Title: Saccharomyces cerevisiae SLA2 (Protein SLA2) [P33338]

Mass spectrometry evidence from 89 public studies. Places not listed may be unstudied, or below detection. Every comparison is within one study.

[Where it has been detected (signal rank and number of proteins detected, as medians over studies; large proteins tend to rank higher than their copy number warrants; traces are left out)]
• meiotic cells — #670 of 2600 (1 study)
• cultured cells — #770 of 3000 (78 studies, middle half 580 to 980)
• colonies — #720 of 2500 (1 study)

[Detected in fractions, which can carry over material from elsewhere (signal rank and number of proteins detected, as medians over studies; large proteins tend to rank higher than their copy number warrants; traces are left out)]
• cultured cells, crude membranes — #280 of 3500 (1 study)
• cultured cells, ER membranes, Rtn1 immunoisolation — #290 of 1600 (1 study)
• cultured cells, carbonate-washed membranes — #520 of 2900 (1 study)
• cultured cells, insoluble fraction — #630 of 3000 (2 studies, 430 to 830)
• cultured cells, soluble fraction — #680 of 2700 (2 studies, 630 to 720)
• cultured cells, 78,000 g pellet — #750 of 2800 (1 study)
• cultured cells, mitochondria — #850 of 3000 (1 study)
• cultured cells, chromatin — #1300 of 4600 (1 study)

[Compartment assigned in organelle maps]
• actin-associated — yeast cells
• actin cytoskeleton — yeast cells

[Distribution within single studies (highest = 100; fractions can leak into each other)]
• fractions of cultured cells: ER membranes, Rtn1 immunoisolation 100, crude membranes 50, carbonate-washed membranes 32, whole 32

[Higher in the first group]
• Saccharomyces cerevisiae bioethanol strain Ethanol Red grown in anaerobic glucose-limited chemostats | 12 °C vs 30 °C | 2.5× (n=3)

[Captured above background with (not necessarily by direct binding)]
• anti-GFP pull-downs from rapamycin-treated Saccharomyces cerevisiae cells | eGFP-Atg8 pull-down (wild-type Ede1) vs untagged control | 3.8× (n=4)
• anti-FLAG pull-downs from Saccharomyces cerevisiae cells | Taf2-Flag pull-down vs untagged strain | 3.4× (n=3)
• anti-ALFA pull-downs from Saccharomyces cerevisiae cells | ALFA-tagged Lcb1 lacking transmembrane helix 1 pull-down vs untagged control pull-down | 3× (n=3)

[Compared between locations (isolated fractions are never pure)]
• high-speed sedimentation fractions of cross-linked lysate of Saccharomyces cerevisiae cells expressing Myc-tagged Tpk3 | pellet vs supernatant fraction, unstressed | 3.2× higher (n=3)

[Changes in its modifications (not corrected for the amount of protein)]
• S2 phosphorylation (P33338): Saccharomyces cerevisiae wild-type cells grown in synthetic dextrose complete medium | nitrogen starvation vs exponential growth, wild type | 1.6× lower (n=6)
• S284 phosphorylation (P33338): Saccharomyces cerevisiae BY4741 cells | starvation vs exponential growth | 2.7× higher (n=2)
• S308 phosphorylation (P33338): Saccharomyces cerevisiae cells grown in synthetic dextrose complete medium | rim15 deletion vs wild type, both treated with rapamycin for 1 h | 1.9× higher (n=3)
• S308 phosphorylation (P33338): Saccharomyces cerevisiae cells grown in synthetic dextrose complete medium | rapamycin for 1 h vs untreated, in npr1 deletion cells | 3.9× lower (n=3)
• S308 phosphorylation (P33338): Saccharomyces cerevisiae cells grown in SD medium | PKA inhibitor vs untreated, in exponential growth | 3.8× lower (n=3)
• S308 phosphorylation (P33338): Saccharomyces cerevisiae cells grown in SD medium | 8 days of starvation vs exponential growth, both untreated | quantified only in exponential untreated (n=3)
• S308 phosphorylation (P33338): Saccharomyces cerevisiae cells grown in SD medium | heat shock vs exponential growth, both untreated | 4.5× lower (n=3)
• S308 phosphorylation (P33338): Saccharomyces cerevisiae wild-type cells grown in synthetic dextrose complete medium | nitrogen starvation vs exponential growth, wild type | 3× lower (n=6)
• S308 phosphorylation (P33338): Saccharomyces cerevisiae BY4741 cells | starvation vs exponential growth | 15× lower (n=2)
• S313 phosphorylation (P33338): Saccharomyces cerevisiae cells grown in synthetic dextrose complete medium | rapamycin for 1 h vs untreated, in npr1 deletion cells | 2.5× lower (n=3)
• S313 phosphorylation (P33338): Saccharomyces cerevisiae wild-type cells grown in synthetic dextrose complete medium | nitrogen starvation vs exponential growth, wild type | 2.6× lower (n=6)
• S313 phosphorylation (P33338): Saccharomyces cerevisiae BY4741 cells | starvation vs exponential growth | quantified only in Exponential (n=2)
• S555 phosphorylation (P33338): Saccharomyces cerevisiae cells grown in SD medium | 8 days of starvation vs exponential growth, both untreated | 2.3× higher (n=3)
• T286 phosphorylation (P33338): Saccharomyces cerevisiae BY4741 cells | starvation vs exponential growth | 14× higher (n=2)
• T294 phosphorylation (P33338): Saccharomyces cerevisiae cells grown in synthetic dextrose complete medium | rim15 deletion vs wild type, both treated with rapamycin for 1 h | 2.8× higher (n=3)
• T294 phosphorylation (P33338): Saccharomyces cerevisiae cells grown in SD medium | PKA inhibitor vs untreated, in exponential growth | 2.5× higher (n=3)
• T294 phosphorylation (P33338): Saccharomyces cerevisiae cells grown in SD medium | 8 days of starvation vs exponential growth, both untreated | 1.8× higher (n=3)
• T294 phosphorylation (P33338): Saccharomyces cerevisiae cells grown in SD medium | heat shock vs exponential growth, both untreated | 3.3× higher (n=3)
• T294 phosphorylation (P33338): Saccharomyces cerevisiae BY4741 cells | starvation vs exponential growth | 1.6× higher (n=2)
• T296 phosphorylation (P33338): Saccharomyces cerevisiae cells grown in synthetic dextrose complete medium | rim15 deletion vs wild type, both treated with rapamycin for 1 h | 3.4× higher (n=3)
• T296 phosphorylation (P33338): Saccharomyces cerevisiae cells grown in synthetic dextrose complete medium | rapamycin for 1 h vs untreated, in npr1 deletion cells | 2.5× lower (n=3)
• T296 phosphorylation (P33338): Saccharomyces cerevisiae cells grown in SD medium | 8 days of starvation vs exponential growth, both untreated | 1.9× higher (n=3)
• T296 phosphorylation (P33338): Saccharomyces cerevisiae cells grown in SD medium | heat shock vs exponential growth, both untreated | 2.4× higher (n=3)
• T298 phosphorylation (P33338): Saccharomyces cerevisiae cells grown in synthetic dextrose complete medium | rim15 deletion vs wild type, both treated with rapamycin for 1 h | 2.9× higher (n=3)
• T298 phosphorylation (P33338): Saccharomyces cerevisiae cells grown in SD medium | 8 days of starvation vs exponential growth, both untreated | 8.8× higher (n=3)